## Mus musculus Kdm4a, Lysine-specific demethylase 4A

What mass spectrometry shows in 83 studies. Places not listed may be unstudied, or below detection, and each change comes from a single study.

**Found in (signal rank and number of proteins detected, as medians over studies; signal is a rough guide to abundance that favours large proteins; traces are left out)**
- Ba/F3 cells — no. 1200 of 4900 (1 study)
- MIN6 cells — no. 1600 of 8300 (1 study)
- lung tumor — no. 1400 of 4400 (1 study)
- lymph node T cells — no. 1900 of 7000 (1 study)
- T cells — no. 2100 of 7400 (1 study)
- pluripotent stem cells — no. 2400 of 7000 (1 study)
- cortical neurons (Mus musculus with West Nile virus) — no. 2100 of 4800 (1 study)
- heart — no. 2500 of 5800 (2 studies, 2300 to 2600)
- cortical neurons — no. 2400 of 5200 (2 studies, 1800 to 2900)
- Th2 cells — no. 2800 of 7200 (2 studies, 2200 to 3400)
- B cells — no. 3200 of 7500 (1 study)
- E0771 cells — no. 2900 of 6000 (1 study)
- activated CD4+ T cells — no. 2600 of 4600 (2 studies, 2400 to 2900)
- activated splenocytes — no. 2800 of 5000 (1 study)
- embryonic stem cells — no. 2900 of 5300 (11 studies, middle half 2800 to 3500)
- CGR8 cells — no. 3200 of 6000 (1 study)
- cancer-associated fibroblasts — no. 3100 of 5500 (1 study)
- embryo head — no. 3600 of 7400 (1 study)
- thymus — no. 3900 of 7900 (2 studies, 2700 to 5000)
- retinal progenitor cells — no. 3100 of 4700 (1 study)
- somites — no. 4000 of 7500 (1 study)
- embryonic cerebral cortex — no. 3700 of 6200 (2 studies, 3300 to 4000)
- primary neurons — no. 4600 of 9200 (1 study)
- muscle stem cells — no. 4000 of 6900 (1 study)
- spinal cord stem cell cultures — no. 4300 of 7700 (1 study)
- embryonic fibroblasts — no. 4100 of 6900 (10 studies, middle half 3600 to 5000)
- CD8+ T cells — no. 4100 of 6800 (3 studies, 2800 to 4400)
- neocortex — no. 3600 of 5100 (1 study)
- anterior presomitic mesoderm — no. 4400 of 7500 (1 study)
- mIMCD3 cells — no. 3700 of 5400 (1 study)
- B16-F10 cells — no. 4400 of 7400 (1 study)
- head — no. 3900 of 5800 (1 study)
- IMG microglial cells — no. 4600 of 7700 (2 studies, 4200 to 5000)
- MH22a cells — no. 4200 of 6300 (1 study)
- posterior presomitic mesoderm — no. 4600 of 7400 (1 study)
- hematopoietic progenitor cells — no. 4400 of 6600 (1 study)
- CD4+ T cells — no. 4600 of 7200 (4 studies, 4200 to 4900)
- NIH-3T3 cells — no. 4500 of 6800 (3 studies, 3900 to 4700)
- bone marrow-derived macrophages — no. 4900 of 8000 (2 studies, 4800 to 5000)
- ML-1 cells — no. 4800 of 7000 (1 study)
- blood progenitor cells — no. 5200 of 8300 (1 study)
- microglia — no. 5100 of 7400 (1 study)
- colon epithelial cells — no. 5300 of 7700 (1 study)
- spinal cord macrophages — no. 5600 of 8400 (1 study)

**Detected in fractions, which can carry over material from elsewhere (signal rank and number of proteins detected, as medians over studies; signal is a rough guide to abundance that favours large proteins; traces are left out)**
- embryonic stem cells, chromatin — no. 1800 of 7900 (1 study)

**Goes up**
- LPS + IL-4 stimulation vs naive [primary B cells from mouse lymph nodes, activated in culture]: 7.9-fold (n=3)
- MYCi361 vs untreated, both activated [primary B cells from mouse lymph nodes]: 2.8-fold (n=3)
- TLR9 ligand added vs none, in wild-type B cells stimulated with anti-IgM and anti-CD40 [splenic CD23+ B cells from mice, purified and stimulated in vitro]: 1.7-fold (n=4)
- TLR9 ligand added vs none, in Rock1 knockout B cells stimulated with anti-IgM and anti-CD40 [splenic CD23+ B cells from mice, purified and stimulated in vitro]: 1.6-fold (n=4)
- anti-CD40 + IL-4 (40 h) vs naive [B cells purified from lymph nodes of adult C57BL/6 mice]: 2.8-fold (n=3)
- anti-IgM + anti-CD40 (40 h) vs naive [B cells purified from lymph nodes of adult C57BL/6 mice]: 1.7-fold (n=3)
- anti-IgM + anti-CD40 + IL-4 (40 h) vs naive [B cells purified from lymph nodes of adult C57BL/6 mice]: 2.4-fold (n=3)
- anti-IgM + IL-4 (40 h) vs naive [B cells purified from lymph nodes of adult C57BL/6 mice]: 2.4-fold (n=3)
- 4 weeks vs 1 week of age [brain of C57BL/6J mice]: 1.5-fold (n=9)
- CD3/CD28 stimulation for 48 h vs not stimulated, Foxk1 knockout [CD8+ T cells from wild-type mice]: 2.8-fold (n=4)
- hypoxia (2% O2, 48 h) vs normoxia (20% O2) [mouse E14 embryonic stem cells cultured without feeders]: 2.2-fold (n=2)
- hypoxia (2% O2, 7 days) vs normoxia (20% O2) [mouse E14 embryonic stem cells cultured without feeders]: 2.4-fold (n=2)
- 120 h vs 0 h [mouse embryonic stem cell-derived gastruloids]: 1.5-fold (n=3)
- 4 weeks vs 1 week of age [kidney of C57BL/6J mice]: 4.3-fold (n=10)
- CpG vs mock [MutuDC dendritic cell line from mouse]: 2.3-fold (n=3)
- anoxia vs normoxia, both in soft collagen matrix [NIH 3T3 mouse fibroblasts embedded in 3D collagen type I matrices]: 1.8-fold (n=3)
- zygotene vs leptotene spermatocytes [sorted male germ cells from mouse testis]: 3.1-fold (n=3)

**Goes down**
- CYLD-deficient vs wild-type, day 4 of reprogramming [mouse embryonic fibroblasts and early iPSC colonies during reprogramming with Yamanaka factors]: quantified only in WT day 4 (n=3)
- 200 nM halofuginone (5 h) vs untreated, in eIF2α A/A cells [mouse embryonic fibroblasts with non-phosphorylatable eIF2α (S51A, A/A)]: 1.3-fold (n=2)
- 6 h of epiblast-like cell induction vs untreated [mouse embryonic stem cells (E14TG2a) differentiated towards epiblast-like cells]: 2-fold (n=4)
- 24 h of epiblast-like cell induction vs untreated [mouse embryonic stem cells (E14TG2a) differentiated towards epiblast-like cells]: 2-fold (n=4)
- epiblast-like stem cells (72 h) vs 2iL ground state [mouse E14Tg2a embryonic stem cells]: 1.9-fold (n=3)
- 48 h vs 0 h [mouse embryonic stem cell-derived gastruloids]: 1.6-fold (n=3)
- 96 h vs 0 h [mouse embryonic stem cell-derived gastruloids]: 1.6-fold (n=3)
- early pachytene vs zygotene spermatocytes [sorted male germ cells from mouse testis]: 3.1-fold (n=3)

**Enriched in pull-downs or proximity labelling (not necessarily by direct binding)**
- HA-IKZF1 wild-type pull-down vs control cells pull-down [anti-HA pull-downs from mouse B3 pre-B cells]: 21-fold (n=3)
- BirA*-LSD1 pull-down vs BirA*-NLS, retinoic acid for 66 h [streptavidin pull-downs from mouse embryonic stem cells stably expressing BirA* fusion proteins]: 3.4-fold (n=4)

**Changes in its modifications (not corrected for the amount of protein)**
- T361 phosphorylation (Q8BW72): dexamethasone vs untreated, both insulin-stimulated [mouse 3T3-L1 adipocytes differentiated in culture]: 2.2-fold lower (n=4)
- T361 phosphorylation (Q8BW72): dexamethasone vs untreated, both unstimulated [mouse 3T3-L1 adipocytes differentiated in culture]: 2.6-fold lower (n=4)